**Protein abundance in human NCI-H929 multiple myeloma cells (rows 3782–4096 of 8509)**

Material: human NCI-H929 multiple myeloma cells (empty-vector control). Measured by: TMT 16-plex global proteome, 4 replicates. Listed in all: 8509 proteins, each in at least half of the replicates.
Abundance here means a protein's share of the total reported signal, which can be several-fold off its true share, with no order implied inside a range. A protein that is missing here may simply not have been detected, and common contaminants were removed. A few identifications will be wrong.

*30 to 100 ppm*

| Symbol | Accession | Protein |
| --- | --- | --- |
| AAAS | Q9NRG9 | Aladin |
| ACSL5 | Q9ULC5 | Long-chain-fatty-acid--CoA ligase 5 |
| ADAM15 | Q13444 | Disintegrin and metalloproteinase domain-containing protein 15 |
| ADNP2 | Q6IQ32 | Activity-dependent neuroprotector homeobox protein 2 |
| AK1 | P00568 | Adenylate kinase isoenzyme 1 |
| AKT2 | P31751 | RAC-beta serine/threonine-protein kinase |
| ALAD | P13716 | Delta-aminolevulinic acid dehydratase |
| ALG1 | Q9BT22 | Chitobiosyldiphosphodolichol beta-mannosyltransferase |
| ANAPC7 | Q9UJX3 | Anaphase-promoting complex subunit 7 |
| AP4E1 | Q9UPM8 | AP-4 complex subunit epsilon-1 |
| APOL2 | Q9BQE5 | Apolipoprotein L2 |
| APOOL | Q6UXV4 | MICOS complex subunit MIC27 |
| ARHGAP10 | A1A4S6 | Rho GTPase-activating protein 10 |
| ARIH2 | O95376 | E3 ubiquitin-protein ligase ARIH2 |
| ASPM | Q8IZT6 | Abnormal spindle-like microcephaly-associated protein |
| AURKB | Q96GD4 | Aurora kinase B |
| BAG1 | Q99933 | BAG family molecular chaperone regulator 1 |
| BCKDHB | P21953 | 2-oxoisovalerate dehydrogenase subunit beta, mitochondrial |
| BDP1 | A6H8Y1 | Transcription factor TFIIIB component B'' homolog |
| BID | P55957 | BH3-interacting domain death agonist |
| BLOC1S2 | Q6QNY1 | Biogenesis of lysosome-related organelles complex 1 subunit 2 |
| BLOC1S3 | Q6QNY0 | Biogenesis of lysosome-related organelles complex 1 subunit 3 |
| BLVRB | P30043 | Flavin reductase (NADPH) |
| BRAT1 | Q6PJG6 | Integrator complex assembly factor BRAT1 |
| BRD3 | Q15059 | Bromodomain-containing protein 3 |
| C11orf54 | Q9H0W9 | Ester hydrolase C11orf54 |
| C11orf68 | Q9H3H3 | UPF0696 protein C11orf68 |
| C11orf98 | E9PRG8 | Uncharacterized protein C11orf98 |
| CAAP1 | Q9H8G2 | Caspase activity and apoptosis inhibitor 1 |
| CASP8AP2 | Q9UKL3 | CASP8-associated protein 2 |
| CCDC134 | Q9H6E4 | Coiled-coil domain-containing protein 134 |
| CCDC9 | Q9Y3X0 | Coiled-coil domain-containing protein 9 |
| CCNY | Q8ND76 | Cyclin-Y |
| CD46 | P15529 | Membrane cofactor protein |
| CD63 | P08962 | CD63 antigen |
| CDC34 | P49427 | Ubiquitin-conjugating enzyme E2 R1 |
| CELF1 | Q92879 | CUGBP Elav-like family member 1 |
| CEP170B | Q9Y4F5 | Centrosomal protein of 170 kDa protein B |
| CEP41 | Q9BYV8 | Centrosomal protein of 41 kDa |
| CHCHD4 | Q8N4Q1 | Mitochondrial intermembrane space import and assembly protein 40 |
| CHMP2A | O43633 | Charged multivesicular body protein 2a |
| CHPF | Q8IZ52 | Chondroitin sulfate synthase 2 |
| CHPF2 | Q9P2E5 | Chondroitin sulfate glucuronyltransferase |
| CIB1 | Q99828 | Calcium and integrin-binding protein 1 |
| CKMT1A | P12532 | Creatine kinase U-type, mitochondrial |
| CLASRP | Q8N2M8 | CLK4-associating serine/arginine rich protein |
| CLSPN | Q9HAW4 | Claspin |
| CMSS1 | Q9BQ75 | Protein CMSS1 |
| CNOT3 | O75175 | CCR4-NOT transcription complex subunit 3 |
| CNOT9 | Q92600 | CCR4-NOT transcription complex subunit 9 |
| CRACR2A | Q9BSW2 | EF-hand calcium-binding domain-containing protein 4B |
| CRBN | Q96SW2 | Protein cereblon |
| CTC1 | Q2NKJ3 | CST complex subunit CTC1 |
| CTPS2 | Q9NRF8 | CTP synthase 2 |
| CTSA | P10619 | Lysosomal protective protein |
| CWC15 | Q9P013 | Spliceosome-associated protein CWC15 homolog |
| CWC27 | Q6UX04 | Spliceosome-associated protein CWC27 homolog |
| DCUN1D1 | Q96GG9 | DCN1-like protein 1 |
| DDHD2 | O94830 | Triacylglycerol hydrolase DDHD2 |
| DDX11 | Q96FC9 | ATP-dependent DNA helicase DDX11 |
| DENND10/DENND10P1 | Q8TCE6 | DENN domain-containing protein 10 |
| DERL1 | Q9BUN8 | Derlin-1 |
| DET1 | Q7L5Y6 | DET1 homolog |
| DHX34 | Q14147 | Probable ATP-dependent RNA helicase DHX34 |
| DIPK1A | Q5T7M9 | Divergent protein kinase domain 1A |
| DNAJC19 | Q96DA6 | Mitochondrial import inner membrane translocase subunit TIM14 |
| DOK1 | Q99704 | Docking protein 1 |
| DPYSL3 | Q14195 | Dihydropyrimidinase-related protein 3 |
| DRAP1 | Q14919 | Dr1-associated corepressor |
| DUT | P33316 | Deoxyuridine 5'-triphosphate nucleotidohydrolase, mitochondrial |
| DYNC1LI2 | O43237 | Cytoplasmic dynein 1 light intermediate chain 2 |
| DYNLRB1/DYNLRB2 | Q9NP97 | Dynein light chain roadblock-type 1 |
| ECE1 | P42892 | Endothelin-converting enzyme 1 |
| EIF3K | Q9UBQ5 | Eukaryotic translation initiation factor 3 subunit K |
| ENAH | Q8N8S7 | Protein enabled homolog |
| EPC1 | Q9H2F5 | Enhancer of polycomb homolog 1 |
| EPHX1 | P07099 | Epoxide hydrolase 1 |
| ERCC1 | P07992 | DNA excision repair protein ERCC-1 |
| EXD2 | Q9NVH0 | Exonuclease 3'-5' domain-containing protein 2 |
| EXOSC2 | Q13868 | Exosome complex component RRP4 |
| EXOSC6 | Q5RKV6 | Exosome complex component MTR3 |
| EXOSC8 | Q96B26 | Exosome complex component RRP43 |
| EYA3 | Q99504 | Protein phosphatase EYA3 |
| FAM241A | Q8N8J7 | Uncharacterized protein FAM241A |
| FAM76B | Q5HYJ3 | Protein FAM76B |
| FANCD2 | Q9BXW9 | Fanconi anemia group D2 protein |
| FARP2 | O94887 | FERM, ARHGEF and pleckstrin domain-containing protein 2 |
| FAT1 | Q14517 | Protocadherin Fat 1 |
| FBH1 | Q8NFZ0 | F-box DNA helicase 1 |
| FBXO7 | Q9Y3I1 | F-box only protein 7 |
| FCHO1 | O14526 | F-BAR domain only protein 1 |
| FCHSD1 | Q86WN1 | F-BAR and double SH3 domains protein 1 |
| FHIP1B | Q8N612 | FHF complex subunit HOOK-interacting protein 1B |
| FUCA1 | P04066 | Tissue alpha-L-fucosidase |
| FZD6 | O60353 | Frizzled-6 |
| GALK2 | Q01415 | N-acetylgalactosamine kinase |
| GAR1 | Q9NY12 | H/ACA ribonucleoprotein complex subunit 1 |
| GBE1 | Q04446 | 1,4-alpha-glucan-branching enzyme |
| GCFC2 | P16383 | Intron Large complex component GCFC2 |
| GGCT | O75223 | Gamma-glutamylcyclotransferase |
| GHDC | Q8N2G8 | GH3 domain-containing protein |
| GLB1L2 | Q8IW92 | Beta-galactosidase-1-like protein 2 |
| GMDS | O60547 | GDP-mannose 4,6 dehydratase |
| GMIP | Q9P107 | GEM-interacting protein |
| GMPR2 | Q9P2T1 | GMP reductase 2 |
| GNA13 | Q14344 | Guanine nucleotide-binding protein subunit alpha-13 |
| GTPBP3 | Q969Y2 | 5-taurinomethyluridine-[tRNA] synthase subunit GTPB3, mitochondrial |
| HACD3 | Q9P035 | Very-long-chain (3R)-3-hydroxyacyl-CoA dehydratase 3 |
| HERC4 | Q5GLZ8 | Probable E3 ubiquitin-protein ligase HERC4 |
| HMGCR | P04035 | 3-hydroxy-3-methylglutaryl-coenzyme A reductase |
| HS3ST3B1/HS3ST3A1 | Q9Y662 | Heparan sulfate glucosamine 3-O-sulfotransferase 3B1 |
| HSD17B8 | Q92506 | (3R)-3-hydroxyacyl-CoA dehydrogenase |
| HSF1 | Q00613 | Heat shock factor protein 1 |
| HUS1 | O60921 | Checkpoint protein HUS1 |
| HYCC1 | Q9BYI3 | Hyccin |
| ICAM2 | P13598 | Intercellular adhesion molecule 2 |
| IDI1 | Q13907 | Isopentenyl-diphosphate Delta-isomerase 1 |
| IGF2BP2 | Q9Y6M1 | Insulin-like growth factor 2 mRNA-binding protein 2 |
| IMP4 | Q96G21 | U3 small nucleolar ribonucleoprotein protein IMP4 |
| INPP5B | P32019 | Type II inositol 1,4,5-trisphosphate 5-phosphatase |
| INTS11 | Q5TA45 | Integrator complex subunit 11 |
| IRF2BPL | Q9H1B7 | Probable E3 ubiquitin-protein ligase IRF2BPL |
| IRF3 | Q14653 | Interferon regulatory factor 3 |
| ITGA8 | P53708 | Integrin alpha-8 |
| ITGB5 | P18084 | Integrin beta-5 |
| ITPA | Q9BY32 | Inosine triphosphate pyrophosphatase |
| ITPR1 | Q14643 | Inositol 1,4,5-trisphosphate-gated calcium channel ITPR1 |
| JMJD1C | Q15652 | Probable JmjC domain-containing histone demethylation protein 2C |
| JUP | P14923 | Junction plakoglobin |
| KATNB1 | Q9BVA0 | Katanin p80 WD40 repeat-containing subunit B1 |
| KIAA0930 | Q6ICG6 | Uncharacterized protein KIAA0930 |
| LCLAT1 | Q6UWP7 | Lysocardiolipin acyltransferase 1 |
| LENG9 | Q96B70 | Leukocyte receptor cluster member 9 |
| LIG4 | P49917 | DNA ligase 4 |
| LRRC8D | Q7L1W4 | Volume-regulated anion channel subunit LRRC8D |
| MAP3K2 | Q9Y2U5 | Mitogen-activated protein kinase kinase kinase 2 |
| MAP4K2 | Q12851 | Mitogen-activated protein kinase kinase kinase kinase 2 |
| MED13 | Q9UHV7 | Mediator of RNA polymerase II transcription subunit 13 |
| MED23 | Q9ULK4 | Mediator of RNA polymerase II transcription subunit 23 |
| MED25 | Q71SY5 | Mediator of RNA polymerase II transcription subunit 25 |
| MELTF | P08582 | Melanotransferrin |
| METTL1 | Q9UBP6 | tRNA (guanine-N(7)-)-methyltransferase |
| METTL18 | O95568 | Histidine protein methyltransferase 1 homolog |
| MFN1 | Q8IWA4 | Mitofusin-1 |
| Mgu | P10746 | Uroporphyrinogen-III synthase |
| MID1 | O15344 | E3 ubiquitin-protein ligase Midline-1 |
| MKNK1 | Q9BUB5 | MAP kinase-interacting serine/threonine-protein kinase 1 |
| MKRN2 | Q9H000 | E3 ubiquitin-protein ligase makorin-2 |
| MON1B | Q7L1V2 | Vacuolar fusion protein MON1 homolog B |
| MPC2 | O95563 | Mitochondrial pyruvate carrier 2 |
| MRM3 | Q9HC36 | rRNA methyltransferase 3, mitochondrial |
| MRPL13 | Q9BYD1 | Large ribosomal subunit protein uL13m |
| MRPL28 | Q13084 | Large ribosomal subunit protein bL28m |
| MRPS18B | Q9Y676 | Small ribosomal subunit protein mS40 |
| MRPS26 | Q9BYN8 | Small ribosomal subunit protein mS26 |
| MSL1 | Q68DK7 | Male-specific lethal 1 homolog |
| MTMR6 | Q9Y217 | Phosphatidylinositol-3,5-bisphosphate 3-phosphatase MTMR6 |
| MTPN | P58546 | Myotrophin |
| MTUS1 | Q9ULD2 | Microtubule-associated tumor suppressor 1 |
| MTX3 | Q5HYI7 | Metaxin-3 |
| MVK | Q03426 | Mevalonate kinase |
| MYH14 | Q7Z406 | Myosin-14 |
| MYSM1 | Q5VVJ2 | Deubiquitinase MYSM1 |
| NAA30 | Q147X3 | N-alpha-acetyltransferase 30 |
| NAA38 | Q9BRA0 | N-alpha-acetyltransferase 38, NatC auxiliary subunit |
| NAPRT | Q6XQN6 | Nicotinate phosphoribosyltransferase |
| NCOA6 | Q14686 | Nuclear receptor coactivator 6 |
| NDUFA11 | Q86Y39 | NADH dehydrogenase [ubiquinone] 1 alpha subcomplex subunit 11 |
| NDUFAF1 | Q9Y375 | Complex I intermediate-associated protein 30, mitochondrial |
| NEK1 | Q96PY6 | Serine/threonine-protein kinase Nek1 |
| NEURL4 | Q96JN8 | Neuralized-like protein 4 |
| NHP2 | Q9NX24 | H/ACA ribonucleoprotein complex subunit 2 |
| NLE1 | Q9NVX2 | Notchless protein homolog 1 |
| NLRX1 | Q86UT6 | NLR family member X1 |
| NME3 | Q13232 | Nucleoside diphosphate kinase 3 |
| NMI | Q13287 | N-myc-interactor |
| NOB1 | Q9ULX3 | RNA-binding protein NOB1 |
| NOC4L | Q9BVI4 | Nucleolar complex protein 4 homolog |
| NRDE2 | Q9H7Z3 | Nuclear exosome regulator NRDE2 |
| OAS1 | P00973 | 2'-5'-oligoadenylate synthase 1 |
| OCIAD1 | Q9NX40 | OCIA domain-containing protein 1 |
| ODF2 | Q5BJF6 | Outer dense fiber protein 2 |
| OGFOD1 | Q8N543 | Prolyl 3-hydroxylase OGFOD1 |
| ORC5 | O43913 | Origin recognition complex subunit 5 |
| PAFAH1B2 | P68402 | Platelet-activating factor acetylhydrolase IB subunit alpha2 |
| PAFAH1B3 | Q15102 | Platelet-activating factor acetylhydrolase IB subunit alpha1 |
| PARG | Q86W56 | Poly(ADP-ribose) glycohydrolase |
| PARS2 | Q7L3T8 | Probable proline--tRNA ligase, mitochondrial |
| PAWR | Q96IZ0 | PRKC apoptosis WT1 regulator protein |
| PCSK6 | P29122 | Proprotein convertase subtilisin/kexin type 6 |
| PDZD8 | Q8NEN9 | PDZ domain-containing protein 8 |
| PFDN4 | Q9NQP4 | Prefoldin subunit 4 |
| PGAM5 | Q96HS1 | Serine/threonine-protein phosphatase PGAM5, mitochondrial |
| PHACTR4 | Q8IZ21 | Phosphatase and actin regulator 4 |
| PHF20 | Q9BVI0 | PHD finger protein 20 |
| PIBF1 | Q8WXW3 | Progesterone-induced-blocking factor 1 |
| PIGK | Q92643 | GPI-anchor transamidase |
| PIGO | Q8TEQ8 | GPI ethanolamine phosphate transferase 3, catalytic subunit |
| PIH1D1 | Q9NWS0 | PIH1 domain-containing protein 1 |
| PJA2 | O43164 | E3 ubiquitin-protein ligase Praja-2 |
| PLCB3 | Q01970 | 1-phosphatidylinositol 4,5-bisphosphate phosphodiesterase beta-3 |
| PLEKHO2 | Q8TD55 | Pleckstrin homology domain-containing family O member 2 |
| POLE | Q07864 | DNA polymerase epsilon catalytic subunit A |
| POLR2E | P19388 | DNA-directed RNA polymerases I, II, and III subunit RPABC1 |
| POLR2H | P52434 | DNA-directed RNA polymerases I, II, and III subunit RPABC3 |
| POLR2M | P0CAP2 | DNA-directed RNA polymerase II subunit GRINL1A |
| POMP | Q9Y244 | Proteasome maturation protein |
| PON2 | Q15165 | Serum paraoxonase/arylesterase 2 |
| POU2AF1 | Q16633 | POU domain class 2-associating factor 1 |
| PPFIA3 | O75145 | Liprin-alpha-3 |
| PPP4R3B | Q5MIZ7 | Serine/threonine-protein phosphatase 4 regulatory subunit 3B |
| PRKAG1 | P54619 | 5'-AMP-activated protein kinase subunit gamma-1 |
| PRKD3 | O94806 | Serine/threonine-protein kinase D3 |
| PRKRA | O75569 | Interferon-inducible double-stranded RNA-dependent protein kinase activator A |
| PRPSAP1 | Q14558 | Phosphoribosyl pyrophosphate synthase-associated protein 1 |
| PSMB4 | P28070 | Proteasome subunit beta type-4 |
| PSMG1 | O95456 | Proteasome assembly chaperone 1 |
| PTPRA | P18433 | Receptor-type tyrosine-protein phosphatase alpha |
| PURB | Q96QR8 | Transcriptional regulator protein Pur-beta |
| QRICH1 | Q2TAL8 | Transcriptional regulator QRICH1 |
| RAB5IF | Q9BUV8 | GEL complex subunit OPTI |
| RABL3 | Q5HYI8 | Rab-like protein 3 |
| RALA | P11233 | Ras-related protein Ral-A |
| RBCK1 | Q9BYM8 | RanBP-type and C3HC4-type zinc finger-containing protein 1 |
| RBM8A | Q9Y5S9 | RNA-binding protein 8A |
| RBPJ | Q06330 | Recombining binding protein suppressor of hairless |
| RDH14 | Q9HBH5 | Retinol dehydrogenase 14 |
| RECQL5 | O94762 | ATP-dependent DNA helicase Q5 |
| RFC3 | P40938 | Replication factor C subunit 3 |
| RFK | Q969G6 | Riboflavin kinase |
| RIC1 | Q4ADV7 | Guanine nucleotide exchange factor subunit RIC1 |
| RIPK1 | Q13546 | Receptor-interacting serine/threonine-protein kinase 1 |
| RIPK2 | O43353 | Receptor-interacting serine/threonine-protein kinase 2 |
| RNPS1 | Q15287 | RNA-binding protein with serine-rich domain 1 |
| RPL11 | P62913 | Large ribosomal subunit protein uL5 |
| RPL18A | Q02543 | Large ribosomal subunit protein eL20 |
| RPL34 | P49207 | Large ribosomal subunit protein eL34 |
| RPL36 | Q9Y3U8 | Large ribosomal subunit protein eL36 |
| RPL36A | P83881 | Large ribosomal subunit protein eL42 |
| RPL38 | P63173 | Large ribosomal subunit protein eL38 |
| RPRD1B | Q9NQG5 | Regulation of nuclear pre-mRNA domain-containing protein 1B |
| RPS6KA4 | O75676 | Ribosomal protein S6 kinase alpha-4 |
| RXRB | P28702 | Retinoic acid receptor RXR-beta |
| SAP130 | Q9H0E3 | Histone deacetylase complex subunit SAP130 |
| SAR1A | Q9NR31 | Small COPII coat GTPase SAR1A |
| SASS6 | Q6UVJ0 | Spindle assembly abnormal protein 6 homolog |
| SCLY | Q96I15 | Selenocysteine lyase |
| SEC61B | P60468 | Protein transport protein Sec61 subunit beta |
| SECISBP2L | Q93073 | Selenocysteine insertion sequence-binding protein 2-like |
| SEPTIN11 | Q9NVA2 | Septin-11 |
| SERPINB9 | P50453 | Serpin B9 |
| SETD7 | Q8WTS6 | Histone-lysine N-methyltransferase SETD7 |
| SH3RF1 | Q7Z6J0 | E3 ubiquitin-protein ligase SH3RF1 |
| SIAE | Q9HAT2 | Sialate O-acetylesterase |
| SIK3 | Q9Y2K2 | Serine/threonine-protein kinase SIK3 |
| SIRT5 | Q9NXA8 | NAD-dependent protein deacylase sirtuin-5, mitochondrial |
| SKA1 | Q96BD8 | SKA complex subunit 1 |
| SLC12A9 | Q9BXP2 | Solute carrier family 12 member 9 |
| SLC16A7 | O60669 | Monocarboxylate transporter 2 |
| SLC39A10 | Q9ULF5 | Zinc transporter ZIP10 |
| SMG5 | Q9UPR3 | Nonsense-mediated mRNA decay factor SMG5 |
| SMG6 | Q86US8 | Telomerase-binding protein EST1A |
| SMS | P52788 | Spermine synthase |
| SNAPC4 | Q5SXM2 | snRNA-activating protein complex subunit 4 |
| SNIP1 | Q8TAD8 | Smad nuclear-interacting protein 1 |
| SNX8 | Q9Y5X2 | Sorting nexin-8 |
| SPAG1 | Q07617 | Sperm-associated antigen 1 |
| SPART | Q8N0X7 | Spartin |
| SPTLC2 | O15270 | Serine palmitoyltransferase 2 |
| SRFBP1 | Q8NEF9 | Serum response factor-binding protein 1 |
| SSH2 | Q76I76 | Protein phosphatase Slingshot homolog 2 |
| STK24 | Q9Y6E0 | Serine/threonine-protein kinase 24 |
| STON2 | Q8WXE9 | Stonin-2 |
| STRN | O43815 | Striatin |
| STX8 | Q9UNK0 | Syntaxin-8 |
| SUOX | P51687 | Sulfite oxidase, mitochondrial |
| SZRD1 | Q7Z422 | SUZ RNA-binding domain-containing |
| TAOK2 | Q9UL54 | Serine/threonine-protein kinase TAO2 |
| TAOK3 | Q9H2K8 | Serine/threonine-protein kinase TAO3 |
| TECPR2 | O15040 | Tectonin beta-propeller repeat-containing protein 2 |
| TFB2M | Q9H5Q4 | Dimethyladenosine transferase 2, mitochondrial |
| TIMM10 | P62072 | Mitochondrial import inner membrane translocase subunit Tim10 |
| TIMM21 | Q9BVV7 | Mitochondrial import inner membrane translocase subunit Tim21 |
| TIMM50 | Q3ZCQ8 | Mitochondrial import inner membrane translocase subunit TIM50 |
| TLN2 | Q9Y4G6 | Talin-2 |
| TMC8 | Q8IU68 | Transmembrane channel-like protein 8 |
| TMED10 | P49755 | Transmembrane emp24 domain-containing protein 10 |
| TMED4 | Q7Z7H5 | Transmembrane emp24 domain-containing protein 4 |
| TMEM209 | Q96SK2 | Transmembrane protein 209 |
| TMSB4X | P62328 | Thymosin beta-4 |
| TOM1 | O60784 | Target of Myb1 membrane trafficking protein |
| TOR1AIP2 | Q8NFQ8 | Torsin-1A-interacting protein 2 |
| TOR3A | Q9H497 | Torsin-3A |
| TOX4 | O94842 | TOX high mobility group box family member 4 |
| TP53RK | Q96S44 | EKC/KEOPS complex subunit TP53RK |
| TPMT | P51580 | Thiopurine S-methyltransferase |
| TRIM27 | P14373 | Zinc finger protein RFP |
| TTC27 | Q6P3X3 | Tetratricopeptide repeat protein 27 |
| TTC3 | P53804 | E3 ubiquitin-protein ligase TTC3 |
| TYW1/TYW1B | Q9NV66 | S-adenosyl-L-methionine-dependent tRNA 4-demethylwyosine synthase TYW1 |
| UFD1 | Q92890 | Ubiquitin recognition factor in ER-associated degradation protein 1 |
| USP20 | Q9Y2K6 | Ubiquitin carboxyl-terminal hydrolase 20 |
| USP25 | Q9UHP3 | Ubiquitin carboxyl-terminal hydrolase 25 |
| VEZT | Q9HBM0 | Vezatin |
| VPS11 | Q9H270 | Vacuolar protein sorting-associated protein 11 homolog |
| WRAP53 | Q9BUR4 | Telomerase Cajal body protein 1 |
| XPO6 | Q96QU8 | Exportin-6 |
| XXYLT1 | Q8NBI6 | Xyloside xylosyltransferase 1 |
| ZBTB7A | O95365 | Zinc finger and BTB domain-containing protein 7A |
| ZMAT2 | Q96NC0 | Zinc finger matrin-type protein 2 |
| ZNF280C | Q8ND82 | Zinc finger protein 280C |
| ZNF330 | Q9Y3S2 | Zinc finger protein 330 |
| ZNF451 | Q9Y4E5 | E3 SUMO-protein ligase ZNF451 |
| ZNF668 | Q96K58 | Zinc finger protein 668 |
| ZRSR2 | Q15696 | U2 small nuclear ribonucleoprotein auxiliary factor 35 kDa subunit-related protein 2 |